## Plasmodium falciparum PF3D7_0717900 (Thioredoxin-like protein)

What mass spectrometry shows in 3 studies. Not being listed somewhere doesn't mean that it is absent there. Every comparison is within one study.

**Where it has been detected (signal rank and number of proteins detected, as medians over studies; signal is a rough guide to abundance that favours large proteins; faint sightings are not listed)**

  gametocytes | #850 of 4300 (1 study)
  cultured cells | #1000 of 3800 (2 studies, 920 to 1100)
  asexual blood stage (Plasmodium falciparum with Homo sapiens) | #2300 of 5900 (1 study)